## Protein content of wild-type Porphyromonas gingivalis whole cells (1 to 294 of 1471)

Porphyromonas gingivalis is an anaerobic, asaccharolytic Gram-negative bacterium of the oral cavity and a key pathogen in periodontitis. Wild-type cells were grown anaerobically overnight in enriched tryptic soy broth containing haemin and menadione, washed, and lysed whole for proteomics. These cells were the reference for a study of the β-barrel assembly machinery (BAM), which folds and inserts outer membrane β-barrel proteins and which, in this phylum, carries an extra extracellular dome of surface-exposed lipoproteins.

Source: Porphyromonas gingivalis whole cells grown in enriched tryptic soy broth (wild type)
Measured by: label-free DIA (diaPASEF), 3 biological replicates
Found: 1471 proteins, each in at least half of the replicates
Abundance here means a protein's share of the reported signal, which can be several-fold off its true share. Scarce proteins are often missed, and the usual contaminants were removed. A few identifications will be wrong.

rank	gene	protein id	protein	amount (%)
1	PGN_0729	B2RIQ3	Outer membrane protein 41	1.4
2	rgpA	B2RM93	Gingipain R1	1.3
3	ragA	B2RHG7	Receptor antigen A	1.3
4	PGN_1129	B2RJV3	SPOR domain-containing protein	1.2
5	PGN_0728	B2RIQ2	Outer membrane protein 40	1.1
6	ragB	B2RHG8	Receptor antigen B	1.1
7	PGN_0235	B2RHA9	DNA-binding protein HU	1
8	gdh	B2RKJ1	NAD-specific glutamate dehydrogenase	1
9	tuf	B2RL52	Elongation factor Tu	1
10	PGN_0727	B2RIQ1	4-hydroxybutyryl-CoA dehydratase	0.95
11	PGN_1670	B2RLE4	Uncharacterized protein	0.86
12	PGN_1037	B2RJL1	Lipoprotein	0.84
13	PGN_0173	B2RH47	Glyceraldehyde-3-phosphate dehydrogenase	0.82
14	ustA	B2RHM3	Upregulated in stationary phase protein A	0.71
15	PGN_0806	B2RIY0	Putative MotA/TolQ/ExbB proton channel protein	0.68
16	PGN_0500	B2RI24	Methylmalonyl-CoA decarboxylase alpha subunit	0.68
17	PGN_0723	B2RIP7	Succinate-semialdehyde dehydrogenase	0.62
18	serC	B2RID6	Phosphoserine aminotransferase	0.6
19	PGN_1756	B2RLN0	Putative 2-oxoglutarate oxidoreductase gamma subunit	0.58
20	PGN_1182	B2RK06	Uncharacterized protein	0.58
21	PGN_1174	B2RJZ8	Electron transfer flavoprotein alpha subunit	0.57
22	PGN_1120	B2RJU4	proton-translocating NAD(P)(+) transhydrogenase	0.57
23	groEL	B2RKS6	Chaperonin GroEL	0.57
24	mfa1	B2RHG1	Minor fimbrium subunit Mfa1	0.56
25	fimA	B2RH54	Major fimbrium subunit FimA type-1	0.56
26	fda	B2RLG9	Fructose-bisphosphate aldolase class 1	0.55
27	PGN_1744	B2RLL8	Outer membrane protein beta-barrel domain-containing protein	0.53
28	PGN_0637	B2RIG1	Putative heat shock-related protease htrA protein	0.53
29	PGN_0710	B2RIN4	Indolepyruvate oxidoreductase subunit IorA	0.5
30	hagA	B2RLK7	Hemagglutinin protein HagA	0.5
31	PGN_1995	B2RMB8	YtxH domain-containing protein	0.49
32	PGN_1401	B2RKM5	L-glutamate gamma-semialdehyde dehydrogenase	0.49
33	PGN_0152	B2RH26	Immunoreactive 61 kDa antigen	0.49
34	PGN_1315	B2RKD9	SWIM-type domain-containing protein	0.46
35	rplF	B2RLX7	Large ribosomal subunit protein uL6	0.46
36	glyA	B2RGR2	Serine hydroxymethyltransferase	0.46
37	kgp	B2RLK2	Lys-gingipain	0.45
38	PGN_1880	B2RM04	Malate dehydrogenase	0.43
39	PGN_1338	B2RKG2	Pyruvate, phosphate dikinase	0.42
40	PGN_1403	B2RKM7	ornithine aminotransferase	0.41
41	PGN_0788	B2RIW2	Peptidyl-dipeptidase	0.41
42	fusA	B2RLZ4	Elongation factor G	0.4
43	PGN_0611	B2RID5	D-3-phosphoglycerate dehydrogenase	0.39
44	rplA	B2RL48	Large ribosomal subunit protein uL1	0.39
45	PGN_1579	B2RL53	Putative site-specific recombinase	0.38
46	PGN_0610	B2RID4	DUF1015 domain-containing protein	0.38
47	PGN_0033	B2RGQ7	Thioredoxin	0.38
48	rpsP	B2RH41	Small ribosomal subunit protein bS16	0.37
49	rpmB	B2RM15	Large ribosomal subunit protein bL28	0.37
50	PGN_0345	B2RHL9	Lipoprotein	0.37
51	PGN_0898	B2RJ72	Probable peptidylarginine deiminase	0.37
52	hagB	B2RM28	Hemagglutinin protein HagB	0.36
53	PGN_0156	B2RH30	Outer membrane protein beta-barrel domain-containing protein	0.36
54	rpmD	B2RLX4	Large ribosomal subunit protein uL30	0.36
55	PGN_1618	B2RL92	L-methionine gamma-lyase	0.35
56	pckA	B2RHV8	Phosphoenolpyruvate carboxykinase (ATP)	0.35
57	PGN_0604	B2RIC8	Ferritin	0.35
58	rpsJ	B2RLZ3	Small ribosomal subunit protein uS10	0.35
59	PGN_0128	B2RH02	Immunoreactive 53 kDa antigen	0.34
60	rplQ	B2RLW4	Large ribosomal subunit protein bL17	0.34
61	PGN_0705	B2RIM9	Heme-binding protein FetB	0.34
62	PGN_1172	B2RJZ6	Acyl-CoA dehydrogenase short-chain specific	0.33
63	PGN_1375	B2RKJ9	3-oxoacyl-[acyl-carrier-protein] reductase	0.33
64	PGN_0880	B2RJ54	Tyrosine phenol-lyase	0.33
65	rpsE	B2RLX5	Small ribosomal subunit protein uS5	0.33
66	PGN_0271	B2RHE5	Endopeptidase PepO	0.33
67	PGN_0876	B2RJ50	TPR domain protein	0.33
68	tpx	B2RHR2	Thiol peroxidase	0.33
69	rplB	B2RLY9	Large ribosomal subunit protein uL2	0.32
70	hutU	B2RLS4	Urocanate hydratase	0.32
71	rplR	B2RLX6	Large ribosomal subunit protein uL18	0.32
72	rplK	B2RL49	Large ribosomal subunit protein uL11	0.32
73	PGN_0709	B2RIN3	Putative indolepyruvate ferredoxin oxidoreductase beta subunit	0.32
74	PGN_1755	B2RLM9	Putative 2-oxoglutarate oxidoreductase beta subunit	0.31
75	rpsB	B2RL62	Small ribosomal subunit protein uS2	0.31
76	kbl	B2RKW3	2-amino-3-ketobutyrate coenzyme A ligase	0.31
77	PGN_1753	B2RLM7	Putative 2-oxoglutarate oxidoreductase alpha subunit	0.31
78	PGN_0498	B2RI22	Fumarate reductase iron-sulfur protein	0.31
79	rpsA	B2RJR2	30S ribosomal protein S1	0.3
80	PGN_0351	B2RHM5	Pyruvate carboxylase subunit B	0.3
81	PGN_0301	B2RHH5	Cationic outer membrane protein OmpH	0.3
82	rplL	B2RL46	Large ribosomal subunit protein bL12	0.29
83	rplC	B2RLZ2	Large ribosomal subunit protein uL3	0.29
84	PGN_1434	B2RKQ8	Aminoacyl-histidine dipeptidase	0.29
85	PGN_1431	B2RKQ5	Putative cation efflux system protein	0.29
86	rplX	B2RLY1	Large ribosomal subunit protein uL24	0.29
87	PGN_1094	B2RJR8	glycine dehydrogenase (aminomethyl-transferring)	0.29
88	PGN_1181	B2RK05	Probable thiol:disulfide oxidoreductase	0.29
89	tsf	B2RL61	Elongation factor Ts	0.28
90	PGN_1176	B2RK00	Putative 3-hydroxybutyryl-CoA dehydrogenase	0.28
91	PGN_1165	B2RJY9	Alcohol dehydrogenase-like C-terminal domain-containing protein	0.28
92	secD	B2RLH6	Multifunctional fusion protein	0.28
93	rplE	B2RLY0	Large ribosomal subunit protein uL5	0.28
94	eno	B2RLL7	Enolase	0.28
95	rplN	B2RLY2	Large ribosomal subunit protein uL14	0.28
96	PGN_0724	B2RIP8	NAD-dependent 4-hydroxybutyrate dehydrogenase	0.28
97	PGN_1323	B2RKE7	TPR domain protein	0.28
98	rplD	B2RLZ1	Large ribosomal subunit protein uL4	0.27
99	PGN_1080	B2RJQ4	branched-chain-amino-acid transaminase	0.27
100	PGN_0335	B2RHK9	PKD domain-containing protein	0.27
101	frr	B2RLV6	Ribosome-recycling factor	0.27
102	dnaK	B2RJ90	Chaperone protein DnaK	0.27
103	rpsD	B2RLW6	Small ribosomal subunit protein uS4	0.26
104	PGN_1173	B2RJZ7	Putative electron transfer flavoprotein beta subunit	0.26
105	rpsG	B2RLZ5	Small ribosomal subunit protein uS7	0.25
106	PGN_1122	B2RJU6	proton-translocating NAD(P)(+) transhydrogenase	0.25
107	rplI	B2RIG5	Large ribosomal subunit protein bL9	0.25
108	porV	B2RGP7	Por secretion system protein porV (Pg27, lptO)	0.24
109	PGN_0497	B2RI21	Fumarate reductase flavoprotein subunit	0.24
110	PGN_1179	B2RK03	Phosphate acetyltransferase	0.24
111	PGN_1689	B2RLG3	Transketolase	0.24
112	PGN_0914	B2RJ88	Peptidase M24 family	0.24
113	PGN_1704	B2RLH8	3-oxoacyl-[acyl-carrier-protein] synthase 2	0.24
114	PGN_0725	B2RIP9	4-hydroxybutyrate CoA-transferase	0.23
115	pnp	B2RIW6	Polyribonucleotide nucleotidyltransferase	0.23
116	rnfG	B2RLD0	Ion-translocating oxidoreductase complex subunit G	0.23
117	pepT	B2RKZ1	Peptidase T	0.23
118	PGN_1998	B2RMC1	Immunoreactive 23 kDa antigen	0.23
119	rplP	B2RLY5	Large ribosomal subunit protein uL16	0.22
120	PGN_1533	B2RL07	carbonic anhydrase	0.22
121	rpmE2	B2RIG0	Large ribosomal subunit protein bL31B	0.22
122	ackA	B2RK02	Acetate kinase	0.22
123	rpsC	B2RLY6	Small ribosomal subunit protein uS3	0.22
124	gcvH	B2RJH4	Glycine cleavage system H protein	0.22
125	PGN_1164	B2RJY8	3-keto-5-aminohexanoate cleavage protein	0.22
126	PGN_0179	B2RH53	60 kDa protein	0.22
127	rplU	B2RLC2	Large ribosomal subunit protein bL21	0.22
128	PGN_1117	B2RJU1	Acetyl-CoA synthetase	0.21
129	groES	B2RKS5	Co-chaperonin GroES	0.21
130	dpp7	B2RKV3	Dipeptidyl-peptidase 7	0.21
131	PGN_1105	B2RJS9	Peptidyl-prolyl cis-trans isomerase	0.21
132	uspA	B2RHM2	Putative universal stress protein UspA	0.2
133	PGN_0532	B2RI56	Magnesium chelatase subunit I	0.2
134	rpsK	B2RLW7	Small ribosomal subunit protein uS11	0.2
135	PGN_0129	B2RH03	DUF3575 domain-containing protein	0.2
136	PGN_1878	B2RM02	Serine aminopeptidase S33 domain-containing protein	0.2
137	rplM	B2RL64	Large ribosomal subunit protein uL13	0.2
138	rplJ	B2RL47	Large ribosomal subunit protein uL10	0.2
139	rplY	B2RHF3	Large ribosomal subunit protein bL25	0.2
140	PGN_1409	B2RKN3	Putative peptidase	0.2
141	PGN_0302	B2RHH6	Rubrerythrin	0.2
142	gcvT	B2RI74	Aminomethyltransferase	0.2
143	tpiA	B2RII9	Triosephosphate isomerase	0.2
144	PGN_2079	B2RMK2	Mannose-1-phosphate guanylyltransferase	0.2
145	PGN_1429	B2RKQ3	Transcriptional regulator	0.19
146	PGN_1761	B2RLN5	V-type ATPase subunit B	0.19
147	PGN_1418	B2RKP2	Pyruvate-flavodoxin oxidoreductase	0.19
148	PGN_1116	B2RJU0	Putative aminotransferase	0.18
149	PGN_1510	B2RKY4	Putative peptidyl-prolyl cis-trans isomerase	0.18
150	dps	B2RMG0	DNA protection during starvation protein	0.18
151	PGN_1530	B2RL04	Putative 2-oxoglutarate ferredoxin oxidoreductase subunit	0.18
152	acpP	B2RLH9	Acyl carrier protein	0.18
153	PGN_0121	B2RGZ5	Uncharacterized protein	0.18
154	tal	B2RHK7	Probable transaldolase	0.18
155	rpsH	B2RLX8	Small ribosomal subunit protein uS8	0.18
156	infC	B2RJD7	Translation initiation factor IF-3	0.17
157	rplV	B2RLY7	Large ribosomal subunit protein uL22	0.17
158	lysA	B2RGX4	Diaminopimelate decarboxylase	0.17
159	sod	B2RI88	Superoxide dismutase	0.17
160	rpmA	B2RLC1	Large ribosomal subunit protein bL27	0.17
161	PGN_1166	B2RJZ0	L-lysine 2,3-aminomutase	0.17
162	PGN_0377	B2RHQ1	Aspartate ammonia-lyase	0.17
163	PGN_0499	B2RI23	VOC domain-containing protein	0.17
164	PGN_0154	B2RH28	Lipoprotein	0.17
165	rpsI	B2RL63	Small ribosomal subunit protein uS9	0.17
166	pyrE	B2RJW4	Orotate phosphoribosyltransferase	0.17
167	PGN_0053	B2RGS7	DUF4071 domain-containing protein	0.17
168	PGN_1143	B2RJW7	Uncharacterized protein	0.16
169	PGN_0250	B2RHC4	Aminoacyl-histidine dipeptidase	0.16
170	rpmC	B2RLY4	Large ribosomal subunit protein uL29	0.16
171	rpsM	B2RLW8	Small ribosomal subunit protein uS13	0.16
172	PGN_1393	B2RKL7	Putative DNA-binding protein HU	0.16
173	PGN_0791	B2RIW5	Putative cell division trigger factor	0.16
174	rprY	B2RK10	Putative DNA-binding response regulator RprY	0.16
175	rpoA	B2RLW5	DNA-directed RNA polymerase subunit alpha	0.16
176	rplO	B2RLX3	Large ribosomal subunit protein uL15	0.16
177	PGN_1786	B2RLR0	Beta sliding clamp	0.16
178	rpsN	B2RLX9	Small ribosomal subunit protein uS14	0.16
179	PGN_0659	B2RII3	35 kDa hemin binding protein	0.16
180	PGN_0693	B2RIL7	Secretion system C-terminal sorting domain-containing protein	0.16
181	PGN_0742	B2RIR6	Peptidyl-prolyl cis-trans isomerase	0.15
182	PGN_0251	B2RHC5	Malonyl CoA-acyl carrier protein transacylase	0.15
183	PGN_1885	B2RM09	DUF2179 domain-containing protein	0.15
184	PGN_0322	B2RHJ6	Outer membrane protein beta-barrel domain-containing protein	0.15
185	tyrS	B2RHN4	Tyrosine--tRNA ligase	0.15
186	PGN_1430	B2RKQ4	Putative transmembrane Acr-type transport protein	0.15
187	PGN_1752	B2RLM6	Putative ferredoxin 4Fe-4S	0.15
188	PGN_1358	B2RKI2	DUF3467 domain-containing protein	0.15
189	PGN_1254	B2RK78	DUF4254 domain-containing protein	0.15
190	PGN_1269	B2RK93	Putative electron transport protein	0.15
191	PGN_1639	B2RLB3	Cupin type-2 domain-containing protein	0.14
192	PGN_2018	B2RME1	Putative UDP-N-acetylglucosamine acyltransferase	0.14
193	aspS	B2RHE0	Aspartate--tRNA ligase	0.14
194	rplS	B2RGQ9	Large ribosomal subunit protein bL19	0.14
195	PGN_0935	B2RJA9	DUF349 domain-containing protein	0.14
196	PGN_1999	B2RMC2	Putative dihydroorotate dehydrogenase	0.14
197	PGN_1780	B2RLQ4	Putative YjgF-like protein	0.14
198	rpoC	B2RL44	DNA-directed RNA polymerase subunit beta'	0.14
199	PGN_0508	B2RI32	Aminopeptidase	0.14
200	rho	B2RLA4	Transcription termination factor Rho	0.13
201	PGN_1162	B2RJY6	Putative CoA transferase subunit A	0.13
202	rpsO	B2RLH2	Small ribosomal subunit protein uS15	0.13
203	atpA	B2RLN6	V-type ATP synthase alpha chain	0.13
204	PGN_1270	B2RK94	LUD domain-containing protein	0.13
205	rplT	B2RJD9	Large ribosomal subunit protein bL20	0.13
206	PGN_1652	B2RLC6	Probable nitroreductase	0.13
207	PGN_1091	B2RJR5	Uncharacterized protein	0.13
208	rpsS	B2RLY8	Small ribosomal subunit protein uS19	0.13
209	PGN_1370	B2RKJ4	NAD-dependent nucleotide-diphosphate-sugar epimerase	0.13
210	PGN_1103	B2RJS7	Dipeptidase	0.13
211	rpoB	B2RL45	DNA-directed RNA polymerase subunit beta	0.13
212	rpsR	B2RIG4	Small ribosomal subunit protein bS18	0.13
213	PGN_1124	B2RJU8	Band 7 protein	0.12
214	PGN_0558	B2RI82	HmuY protein	0.12
215	PGN_1396	B2RKM0	Anaerobic ribonucleoside-triphosphate reductase	0.12
216	gyrA	B2RJ49	DNA gyrase subunit A	0.12
217	PGN_2005	B2RMC8	Uncharacterized protein	0.12
218	rpsF	B2RIG3	Small ribosomal subunit protein bS6	0.12
219	PGN_0741	B2RIR5	TonB-dependent receptor	0.12
220	PGN_0457	B2RHY1	methylmalonyl-CoA mutase	0.12
221	porL	B2RLE9	Por secretion system protein porL/gldL	0.12
222	PGN_0826	B2RJ00	Dihydrolipoyl dehydrogenase	0.12
223	PGN_2073	B2RMJ6	3-beta hydroxysteroid dehydrogenase/isomerase domain-containing protein	0.12
224	PGN_1349	B2RKH3	Probable dipeptidyl anminopeptidase	0.12
225	PGN_0952	B2RJC6	Carboxyl-terminal processing protease	0.12
226	PGN_0329	B2RHK3	Transglutaminase-like domain-containing protein	0.12
227	PGN_0501	B2RI25	LTD domain-containing protein	0.12
228	purD	B2RJX2	Phosphoribosylamine--glycine ligase	0.12
229	ptpA	B2RJX3	Prolyl tripeptidyl peptidase	0.12
230	PGN_1955	B2RM79	Phosphomannomutase	0.12
231	PGN_1419	B2RKP3	AAA domain-containing protein	0.11
232	PGN_1777	B2RLQ1	Aminopeptidase	0.11
233	PGN_1941	B2RM65	deoxyribose-phosphate aldolase	0.11
234	pgk	B2RHV7	Phosphoglycerate kinase	0.11
235	PGN_0902	B2RJ76	Uncharacterized protein	0.11
236	PGN_0477	B2RI01	Transporter	0.11
237	fhs	B2RJT5	Formate--tetrahydrofolate ligase	0.11
238	PGN_1962	B2RM85	CRISPR-associated protein Cas7	0.11
239	PGN_1175	B2RJZ9	Putative enoyl-CoA hydratase	0.11
240	PGN_0303	B2RHH7	Putative zinc protease	0.11
241	mreB	B2RJ40	Cell shape-determining protein MreB	0.1
242	PGN_0804	B2RIX8	Biopolymer transporter ExbD	0.1
243	PGN_1601	B2RL75	LemA family protein	0.1
244	porM	B2RLE8	Por secretion system protein porM/gldM	0.1
245	rpsT	B2RHR8	Small ribosomal subunit protein bS20	0.1
246	PGN_1669	B2RLE3	Transposase in ISPg1	0.1
247	PGN_1552	B2RL26	Putative peptidyl-prolyl cis-trans isomerase	0.1
248	PGN_1519	B2RKZ3	Hemagglutinin-related protein	0.1
249	secA	B2RKT2	Protein translocase subunit SecA	0.1
250	fbp	B2RIZ0	Fructose-1,6-bisphosphatase class 3	0.099
251	PGN_0683	B2RIK7	TonB-linked receptor Tlr	0.099
252	PGN_0799	B2RIX3	Putative acyl-CoA dehydrogenase	0.099
253	PGN_0713	B2RIN7	Saccharopine dehydrogenase	0.098
254	PGN_0299	B2RHH3	Putative outer membrane protein	0.098
255	pheT	B2RMG8	Phenylalanine--tRNA ligase beta subunit	0.098
256	lpxC	B2RME2	Multifunctional fusion protein	0.097
257	PGN_1226	B2RK50	Vitamin B12-dependent ribonucleotide reductase	0.097
258	PGN_1529	B2RL03	Putative oxidoreductase	0.097
259	rgpB	B2RKU0	Gingipain R2	0.097
260	PGN_1513	B2RKY7	TPR domain protein	0.097
261	PGN_0800	B2RIX4	Putative electron transfer flavoprotein alpha subunit	0.096
262	rpmF	B2RH62	Large ribosomal subunit protein bL32	0.096
263	rnfC	B2RLD2	Ion-translocating oxidoreductase complex subunit C	0.094
264	PGN_0083	B2RGV7	DUF3945 domain-containing protein	0.093
265	PGN_1402	B2RKM6	Putative amidinotransferase	0.093
266	PGN_0135	B2RH09	Putative H+/peptide symporter	0.092
267	PGN_0743	B2RIR7	Peptidyl-prolyl cis-trans isomerase	0.092
268	alaS	B2RKK5	Alanine--tRNA ligase	0.092
269	PGN_0503	B2RI27	Putative biotin carboxyl carrier protein	0.091
270	prs	B2RH23	Ribose-phosphate pyrophosphokinase	0.091
271	PGN_1488	B2RKW2	Uncharacterized protein	0.091
272	gpmA	B2RHB7	2,3-bisphosphoglycerate-dependent phosphoglycerate mutase	0.09
273	thrS	B2RJD6	Threonine--tRNA ligase	0.09
274	PGN_0272	B2RHE6	Nucleotidyltransferase	0.089
275	PGN_1557	B2RL31	Outer membrane protein beta-barrel domain-containing protein	0.088
276	PGN_0079	B2RGV3	DUF1016 domain-containing protein	0.088
277	PGN_0176	B2RH50	DUF4494 domain-containing protein	0.087
278	PGN_0872	B2RJ46	DNA-binding protein histone-like family	0.087
279	rpsL	B2RLZ6	Small ribosomal subunit protein uS12	0.087
280	PGN_2054	B2RMH7	Putative glycerol-3-phosphate cytidylyltransferase	0.086
281	PGN_1224	B2RK48	Probable transcriptional regulator	0.085
282	folD	B2RK30	Bifunctional protein FolD	0.085
283	PGN_0828	B2RJ02	Flavoprotein	0.085
284	PGN_1432	B2RKQ6	Probable outer membrane efflux protein	0.084
285	asnS	B2RK42	Asparagine--tRNA ligase	0.084
286	fabH	B2RH63	Beta-ketoacyl-[acyl-carrier-protein] synthase III	0.084
287	PGN_1169	B2RJZ3	D-lysine 5,6-aminomutase alpha subunit	0.083
288	PGN_0801	B2RIX5	Probable electron transfer flavoprotein beta subunit	0.083
289	PGN_1633	B2RLA7	glutamate formimidoyltransferase	0.083
290	PGN_1412	B2RKN6	Purine nucleoside phosphorylase	0.083
291	era	B2RH64	GTPase Era	0.082
292	PGN_0464	B2RHY8	Uncharacterized protein	0.081
293	PGN_0484	B2RI08	Putative galactokinase	0.081
294	purC	B2RJF0	Phosphoribosylaminoimidazole-succinocarboxamide synthase	0.081

Outer membrane proteins rank highest, including the OmpA-like Omp40 and Omp41 and the RagA/RagB peptide uptake complex, alongside the gingipain proteases RgpA and Kgp, the FimA and Mfa1 fimbrial subunits and the haemagglutinin HagA. Many of the abundant enzymes serve amino acid fermentation rather than sugar use: glutamate dehydrogenase, 4-hydroxybutyryl-CoA dehydratase, succinate-semialdehyde dehydrogenase and methylmalonyl-CoA decarboxylase. This fits a bacterium that obtains energy from peptides. Values are each protein's share of the total measured signal, not absolute amounts.